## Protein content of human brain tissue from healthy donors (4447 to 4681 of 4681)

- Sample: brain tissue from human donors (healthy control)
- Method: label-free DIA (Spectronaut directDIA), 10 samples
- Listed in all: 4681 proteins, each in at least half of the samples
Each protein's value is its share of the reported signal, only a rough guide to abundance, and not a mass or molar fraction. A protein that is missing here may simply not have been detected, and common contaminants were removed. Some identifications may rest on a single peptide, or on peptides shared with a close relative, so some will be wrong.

| Gene | Name | Amount (ppm) | Seen in |
| --- | --- | --- | --- |
| RNF214 | RING finger protein 214 | 2 | 8/10 |
| DENND5B | DENN domain-containing protein 5B | 2 | 7/10 |
| RCC1L | RCC1-like G exchanging factor-like protein | 2 | 7/10 |
| PRPF38B | Pre-mRNA-splicing factor 38B | 2 | 5/10 |
| HBE1 | Hemoglobin subunit epsilon | 1.9 | 6/10 |
| PHAX | Phosphorylated adapter RNA export protein | 1.9 | 8/10 |
| SMTNL2 | Smoothelin-like protein 2 | 1.9 | 8/10 |
| ABL1 | Tyrosine-protein kinase ABL1 | 1.9 | 6/10 |
| NRBF2 | Nuclear receptor-binding factor 2 | 1.9 | 8/10 |
| MTMR6 | Phosphatidylinositol-3,5-bisphosphate 3-phosphatase MTMR6 | 1.9 | 6/10 |
| TAP2 | Antigen peptide transporter 2 | 1.9 | 5/10 |
| C6orf47 | Uncharacterized protein C6orf47 | 1.9 | 5/10 |
| CCDC174 | Coiled-coil domain-containing protein 174 | 1.9 | 6/10 |
| XKR7 | XK-related protein 7 | 1.9 | 7/10 |
| ZFYVE28 | Lateral signaling target protein 2 homolog | 1.9 | 9/10 |
| RPL19 | Large ribosomal subunit protein eL19 | 1.8 | 10/10 |
| JPH1 | Junctophilin-1 | 1.8 | 5/10 |
| TMEM165 | Putative divalent cation/proton antiporter TMEM165 | 1.8 | 7/10 |
| PPP1R13B | Apoptosis-stimulating of p53 protein 1 | 1.8 | 6/10 |
| RPF2 | Ribosome production factor 2 homolog | 1.8 | 7/10 |
| ZMAT4 | Zinc finger matrin-type protein 4 | 1.8 | 8/10 |
| QTRT2 | Queuine tRNA-ribosyltransferase accessory subunit 2 | 1.8 | 7/10 |
| SMN1 | Survival motor neuron protein | 1.8 | 6/10 |
| TTC33 | Tetratricopeptide repeat protein 33 | 1.8 | 8/10 |
| USP31 | Ubiquitin carboxyl-terminal hydrolase 31 | 1.8 | 5/10 |
| NYAP2 | Neuronal tyrosine-phosphorylated phosphoinositide-3-kinase adapter 2 | 1.8 | 8/10 |
| PTPN5 | Tyrosine-protein phosphatase non-receptor type 5 | 1.7 | 7/10 |
| SIPA1L3 | Signal-induced proliferation-associated 1-like protein 3 | 1.7 | 6/10 |
| C17orf75 | Protein Njmu-R1 | 1.7 | 6/10 |
| GJB1 | Gap junction beta-1 protein | 1.7 | 7/10 |
| NINJ2 | Ninjurin-2 | 1.7 | 8/10 |
| ZMAT3 | Zinc finger matrin-type protein 3 | 1.7 | 6/10 |
| ZNF326 | DBIRD complex subunit ZNF326 | 1.7 | 5/10 |
| PNPLA4 | Patatin-like phospholipase domain-containing protein 4 | 1.7 | 7/10 |
| CLMN | Calmin | 1.7 | 6/10 |
| TRMT1L | tRNA (guanine(27)-N(2))-dimethyltransferase | 1.7 | 9/10 |
| RAB11FIP2 | Rab11 family-interacting protein 2 | 1.7 | 7/10 |
| SGK3 | Serine/threonine-protein kinase Sgk3 | 1.6 | 5/10 |
| ETNPPL | Ethanolamine-phosphate phospho-lyase | 1.6 | 7/10 |
| COX11 | Cytochrome c oxidase assembly protein COX11, mitochondrial | 1.6 | 9/10 |
| JAKMIP1 | Janus kinase and microtubule-interacting protein 1 | 1.6 | 6/10 |
| MTRF1L | Peptide chain release factor 1-like, mitochondrial | 1.6 | 9/10 |
| PPP1R10 | Serine/threonine-protein phosphatase 1 regulatory subunit 10 | 1.6 | 10/10 |
| TRIM41 | E3 ubiquitin-protein ligase TRIM41 | 1.6 | 5/10 |
| PRR18 | Proline-rich protein 18 | 1.6 | 6/10 |
| TFR2 | Transferrin receptor protein 2 | 1.6 | 5/10 |
| TBC1D12 | TBC1 domain family member 12 | 1.6 | 6/10 |
| LACC1 | Purine nucleoside phosphorylase LACC1 | 1.6 | 8/10 |
| NOC2L | Nucleolar complex protein 2 homolog | 1.6 | 6/10 |
| ALG12 | Dol-P-Man:Man(7)GlcNAc(2)-PP-Dol alpha-1,6-mannosyltransferase | 1.6 | 9/10 |
| CWC22 | Pre-mRNA-splicing factor CWC22 homolog | 1.6 | 6/10 |
| BLTP3B | Bridge-like lipid transfer protein family member 3B | 1.6 | 5/10 |
| FAM86B2/FAM86B1 | Putative protein N-methyltransferase FAM86B2 | 1.6 | 5/10 |
| METTL13 | eEF1A lysine and N-terminal methyltransferase | 1.6 | 6/10 |
| APLNR | Apelin receptor | 1.6 | 7/10 |
| NIPAL4 | Magnesium transporter NIPA4 | 1.6 | 5/10 |
| STAG1 | Cohesin subunit SA-1 | 1.5 | 7/10 |
| SLC38A3 | Sodium-coupled neutral amino acid transporter 3 | 1.5 | 10/10 |
| XYLB | Xylulose kinase | 1.5 | 5/10 |
| CCNH | Cyclin-H | 1.5 | 5/10 |
| PHF12 | PHD finger protein 12 | 1.5 | 6/10 |
| GTPBP10 | GTP-binding protein 10 | 1.5 | 5/10 |
| ST7 | Suppressor of tumorigenicity 7 protein | 1.5 | 5/10 |
| SNX24 | Sorting nexin-24 | 1.5 | 8/10 |
| CREBBP | CREB-binding protein | 1.5 | 6/10 |
| KBTBD7 | Kelch repeat and BTB domain-containing protein 7 | 1.5 | 8/10 |
| METTL9 | Protein-L-histidine N-pros-methyltransferase | 1.5 | 5/10 |
| EDNRB | Endothelin receptor type B | 1.5 | 6/10 |
| SLC2A11 | Solute carrier family 2, facilitated glucose transporter member 11 | 1.5 | 6/10 |
| FBXO33 | F-box only protein 33 | 1.5 | 6/10 |
| RNF130 | E3 ubiquitin-protein ligase RNF130 | 1.5 | 5/10 |
| CUL7 | Cullin-7 | 1.4 | 5/10 |
| PIGQ | Phosphatidylinositol N-acetylglucosaminyltransferase subunit Q | 1.4 | 6/10 |
| RNF149 | E3 ubiquitin-protein ligase RNF149 | 1.4 | 5/10 |
| SLC37A3 | Sugar phosphate exchanger 3 | 1.4 | 5/10 |
| SLC35B4 | Nucleotide sugar transporter SLC35B4 | 1.4 | 10/10 |
| PCID2 | PCI domain-containing protein 2 | 1.4 | 5/10 |
| PGGT1B | Geranylgeranyl transferase type-1 subunit beta | 1.4 | 5/10 |
| TOMM5 | Mitochondrial import receptor subunit TOM5 homolog | 1.4 | 8/10 |
| MORN4 | MORN repeat-containing protein 4 | 1.4 | 8/10 |
| FADS1 | Acyl-CoA (8-3)-desaturase | 1.4 | 5/10 |
| RBBP6 | E3 ubiquitin-protein ligase RBBP6 | 1.4 | 7/10 |
| UTP3 | Something about silencing protein 10 | 1.4 | 5/10 |
| ZRANB3 | DNA annealing helicase and endonuclease ZRANB3 | 1.4 | 5/10 |
| TBC1D1 | TBC1 domain family member 1 | 1.3 | 6/10 |
| ELOVL2 | Very long chain fatty acid elongase 2 | 1.3 | 7/10 |
| TRIP6 | Thyroid receptor-interacting protein 6 | 1.3 | 6/10 |
| LSG1 | Large subunit GTPase 1 homolog | 1.3 | 5/10 |
| ZC3H11A | Zinc finger CCCH domain-containing protein 11A | 1.3 | 6/10 |
| POMT1 | Protein O-mannosyl-transferase 1 | 1.3 | 5/10 |
| GPR21 | Probable G-protein coupled receptor 21 | 1.3 | 9/10 |
| KAT8 | Histone acetyltransferase KAT8 | 1.3 | 8/10 |
| ERCC4 | DNA repair endonuclease XPF | 1.3 | 6/10 |
| RFC3 | Replication factor C subunit 3 | 1.3 | 8/10 |
| FBXW11 | F-box/WD repeat-containing protein 11 | 1.3 | 6/10 |
| CLCN7 | H(+)/Cl(-) exchange transporter 7 | 1.2 | 5/10 |
| OGFOD2 | 2-oxoglutarate and iron-dependent oxygenase domain-containing protein 2 | 1.2 | 9/10 |
| EXD2 | Exonuclease 3'-5' domain-containing protein 2 | 1.2 | 9/10 |
| FAM186A | Protein FAM186A | 1.2 | 5/10 |
| MTURN | Maturin | 1.2 | 6/10 |
| GOLPH3L | Golgi phosphoprotein 3-like | 1.2 | 7/10 |
| LRWD1 | Leucine-rich repeat and WD repeat-containing protein 1 | 1.2 | 5/10 |
| SSH3 | Protein phosphatase Slingshot homolog 3 | 1.2 | 7/10 |
| SYNE3 | Nesprin-3 | 1.2 | 6/10 |
| ALKBH6 | Probable RNA/DNA demethylase ALKBH6 | 1.1 | 6/10 |
| ARID2 | AT-rich interactive domain-containing protein 2 | 1.1 | 5/10 |
| AFF4 | AF4/FMR2 family member 4 | 1.1 | 9/10 |
| PDE8B | High affinity cAMP-specific and IBMX-insensitive 3',5'-cyclic phosphodiesterase 8B | 1.1 | 6/10 |
| ZNF518B | Zinc finger protein 518B | 1.1 | 5/10 |
| BRI3 | Membrane protein BRI3 | 1.1 | 6/10 |
| MFSD3 | Major facilitator superfamily domain-containing protein 3 | 1.1 | 10/10 |
| ZCCHC3 | Zinc finger CCHC domain-containing protein 3 | 1.1 | 9/10 |
| BACH2 | Transcription regulator protein BACH2 | 1.1 | 5/10 |
| CIB1 | Calcium and integrin-binding protein 1 | 1.1 | 8/10 |
| SLC22A4 | Solute carrier family 22 member 4 | 1.1 | 7/10 |
| FRMD4A | FERM domain-containing protein 4A | 1.1 | 6/10 |
| SHC3 | SHC-transforming protein 3 | 1.1 | 7/10 |
| DGKQ | Diacylglycerol kinase theta | 1.1 | 6/10 |
| SLC39A7 | Zinc transporter SLC39A7 | 1.1 | 8/10 |
| PIGO | GPI ethanolamine phosphate transferase 3, catalytic subunit | 1.1 | 6/10 |
| FGF13 | Fibroblast growth factor 13 | 1.1 | 9/10 |
| PDZD7 | PDZ domain-containing protein 7 | 1.1 | 6/10 |
| LRRC25 | Leucine-rich repeat-containing protein 25 | 1.1 | 5/10 |
| WASH6P | WAS protein family homolog 6 | 1.1 | 6/10 |
| APC | Adenomatous polyposis coli protein | 1.1 | 10/10 |
| POLR1C | DNA-directed RNA polymerases I and III subunit RPAC1 | 1.1 | 7/10 |
| SH3D19 | SH3 domain-containing protein 19 | 1.1 | 7/10 |
| VEZT | Vezatin | 1.1 | 6/10 |
| TRMU | Mitochondrial tRNA-specific 2-thiouridylase 1 | 1.1 | 5/10 |
| MALSU1 | Mitochondrial assembly of ribosomal large subunit protein 1 | 1 | 8/10 |
| PPP1R3F | Protein phosphatase 1 regulatory subunit 3F | 1 | 8/10 |
| WDR36 | WD repeat-containing protein 36 | 1 | 8/10 |
| LRRC24 | Leucine-rich repeat-containing protein 24 | 1 | 7/10 |
| CRNKL1 | Crooked neck-like protein 1 | 1 | 5/10 |
| FGD3 | FYVE, RhoGEF and PH domain-containing protein 3 | 1 | 5/10 |
| NPRL2 | GATOR1 complex protein NPRL2 | 0.99 | 9/10 |
| MED14 | Mediator of RNA polymerase II transcription subunit 14 | 0.99 | 6/10 |
| COPZ2 | Coatomer subunit zeta-2 | 0.96 | 6/10 |
| JAKMIP3 | Janus kinase and microtubule-interacting protein 3 | 0.96 | 5/10 |
| CDAN1 | Codanin-1 | 0.95 | 5/10 |
| RFXAP | Regulatory factor X-associated protein | 0.93 | 9/10 |
| TBPL1 | TATA box-binding protein-like 1 | 0.92 | 5/10 |
| PLPPR2 | Phospholipid phosphatase-related protein type 2 | 0.92 | 6/10 |
| MIGA1 | Mitoguardin 1 | 0.92 | 5/10 |
| FOXRED2 | FAD-dependent oxidoreductase domain-containing protein 2 | 0.92 | 6/10 |
| LRTM2 | Leucine-rich repeat and transmembrane domain-containing protein 2 | 0.91 | 6/10 |
| TSPYL5 | Testis-specific Y-encoded-like protein 5 | 0.9 | 6/10 |
| LPIN1 | Phosphatidate phosphatase LPIN1 | 0.89 | 7/10 |
| SPAG1 | Sperm-associated antigen 1 | 0.89 | 7/10 |
| XK | Endoplasmic reticulum membrane adapter protein XK | 0.89 | 8/10 |
| DHX38 | Pre-mRNA-splicing factor ATP-dependent RNA helicase PRP16 | 0.88 | 6/10 |
| PNPLA7 | Patatin-like phospholipase domain-containing protein 7 | 0.88 | 6/10 |
| GREM2 | Gremlin-2 | 0.88 | 5/10 |
| SECISBP2L | Selenocysteine insertion sequence-binding protein 2-like | 0.87 | 5/10 |
| JPT1 | Jupiter microtubule associated homolog 1 | 0.87 | 5/10 |
| KLHL11 | Kelch-like protein 11 | 0.86 | 5/10 |
| WDR24 | GATOR2 complex protein WDR24 | 0.86 | 5/10 |
| USB1 | U6 snRNA phosphodiesterase 1 | 0.85 | 7/10 |
| AFAP1L2 | Actin filament-associated protein 1-like 2 | 0.85 | 8/10 |
| HECA | Headcase protein homolog | 0.84 | 6/10 |
| ELMOD1 | ELMO domain-containing protein 1 | 0.83 | 6/10 |
| DPY30 | Protein dpy-30 homolog | 0.83 | 5/10 |
| MMP8 | Neutrophil collagenase | 0.82 | 6/10 |
| PHACTR4 | Phosphatase and actin regulator 4 | 0.82 | 5/10 |
| NOP9 | Nucleolar protein 9 | 0.81 | 6/10 |
| CASP1 | Caspase-1 | 0.8 | 8/10 |
| POLRMT | DNA-directed RNA polymerase, mitochondrial | 0.78 | 5/10 |
| PCDHGA12 | Protocadherin gamma-A12 | 0.77 | 6/10 |
| SOWAHA | Ankyrin repeat domain-containing protein SOWAHA | 0.76 | 6/10 |
| FAM221A | Protein FAM221A | 0.76 | 8/10 |
| SDHAF3 | Succinate dehydrogenase assembly factor 3, mitochondrial | 0.76 | 5/10 |
| MTPAP | Poly(A) RNA polymerase, mitochondrial | 0.76 | 6/10 |
| RRP1B | Ribosomal RNA processing protein 1 homolog B | 0.76 | 5/10 |
| FAM200C | Protein FAM200C | 0.75 | 6/10 |
| RCBTB1 | RCC1 and BTB domain-containing protein 1 | 0.75 | 9/10 |
| DNAH1 | Dynein axonemal heavy chain 1 | 0.73 | 5/10 |
| SLC2A10 | Solute carrier family 2, facilitated glucose transporter member 10 | 0.73 | 7/10 |
| POLG2 | DNA polymerase subunit gamma-2 | 0.71 | 5/10 |
| GPR143 | G-protein coupled receptor 143 | 0.71 | 5/10 |
| IRAK3 | Interleukin-1 receptor-associated kinase 3 | 0.68 | 7/10 |
| CHAC2 | Glutathione-specific gamma-glutamylcyclotransferase 2 | 0.67 | 5/10 |
| ANO5 | Anoctamin-5 | 0.66 | 6/10 |
| PRIM2 | DNA primase large subunit | 0.65 | 6/10 |
| ADRA1B | Alpha-1B adrenergic receptor | 0.64 | 5/10 |
| PPHLN1 | Periphilin-1 | 0.63 | 6/10 |
| PDZD2 | PDZ domain-containing protein 2 | 0.62 | 7/10 |
| CCDC12 | Coiled-coil domain-containing protein 12 | 0.61 | 5/10 |
| SPDL1 | Protein Spindly | 0.6 | 5/10 |
| LIG1 | DNA ligase 1 | 0.59 | 5/10 |
| DCAF11 | DDB1- and CUL4-associated factor 11 | 0.58 | 6/10 |
| NUFIP2 | FMR1-interacting protein NUFIP2 | 0.57 | 5/10 |
| P4HTM | Transmembrane prolyl 4-hydroxylase | 0.57 | 7/10 |
| TRIML2 | Probable E3 ubiquitin-protein ligase TRIML2 | 0.55 | 6/10 |
| DNAH11 | Dynein axonemal heavy chain 11 | 0.55 | 5/10 |
| ZNF214 | Zinc finger protein 214 | 0.54 | 8/10 |
| ZDHHC8 | Palmitoyltransferase ZDHHC8 | 0.53 | 6/10 |
| KLHL36 | Kelch-like protein 36 | 0.52 | 5/10 |
| ORC2 | Origin recognition complex subunit 2 | 0.5 | 5/10 |
| SYT6 | Synaptotagmin-6 | 0.49 | 8/10 |
| RBM45 | RNA-binding protein 45 | 0.48 | 6/10 |
| SLC4A7 | Sodium bicarbonate cotransporter 3 | 0.48 | 6/10 |
| SH3BP5L | SH3 domain-binding protein 5-like | 0.44 | 5/10 |
| PHC2 | Polyhomeotic-like protein 2 | 0.43 | 5/10 |
| CYP2S1 | Cytochrome P450 2S1 | 0.41 | 5/10 |
| LYAR | Cell growth-regulating nucleolar protein | 0.4 | 5/10 |
| SCAP | Sterol regulatory element-binding protein cleavage-activating protein | 0.39 | 6/10 |
| RBMS3 | RNA-binding motif, single-stranded-interacting protein 3 | 0.37 | 6/10 |
| USP16 | Ubiquitin carboxyl-terminal hydrolase 16 | 0.35 | 5/10 |
| MMACHC | Cyanocobalamin reductase / alkylcobalamin dealkylase | 0.34 | 6/10 |
| PYROXD1 | Pyridine nucleotide-disulfide oxidoreductase domain-containing protein 1 | 0.34 | 5/10 |
| HEXD | Hexosaminidase D | 0.34 | 5/10 |
| INTS9 | Integrator complex subunit 9 | 0.33 | 6/10 |
| ZBED6 | Zinc finger BED domain-containing protein 6 | 0.32 | 5/10 |
| ASB1 | Ankyrin repeat and SOCS box protein 1 | 0.31 | 6/10 |
| DENND6B | Protein DENND6B | 0.31 | 7/10 |
| EVI5L | EVI5-like protein | 0.29 | 5/10 |
| RAB3IL1 | Guanine nucleotide exchange factor for Rab-3A | 0.28 | 5/10 |
| MT3 | Metallothionein-3 | 0.28 | 6/10 |
| PIAS1 | E3 SUMO-protein ligase PIAS1 | 0.27 | 5/10 |
| FBXO27 | F-box only protein 27 | 0.27 | 6/10 |
| AKAP8 | A-kinase anchor protein 8 | 0.26 | 6/10 |
| HMGN1 | Non-histone chromosomal protein HMG-14 | 0.25 | 6/10 |
| PABPC3 | Polyadenylate-binding protein 3 | 0.25 | 5/10 |
| GLE1 | mRNA export factor GLE1 | 0.24 | 8/10 |
| PPP1R37 | Protein phosphatase 1 regulatory subunit 37 | 0.24 | 6/10 |
| RGS3 | Regulator of G-protein signaling 3 | 0.24 | 5/10 |
| STARD4 | StAR-related lipid transfer protein 4 | 0.23 | 5/10 |
| ZNF687 | Zinc finger protein 687 | 0.18 | 6/10 |
| VANGL2 | Vang-like protein 2 | 0.18 | 6/10 |
| ATP7A | Copper-transporting ATPase 1 | 0.17 | 5/10 |
| DENND6A | Protein DENND6A | 0.15 | 6/10 |
| ARNT2 | Aryl hydrocarbon receptor nuclear translocator 2 | 0.11 | 5/10 |
| FAXC | Failed axon connections homolog | 0.083 | 8/10 |
| PPFIA4 | Liprin-alpha-4 | 0.03 | 8/10 |
| SNRK | SNF-related serine/threonine-protein kinase | 0.014 | 9/10 |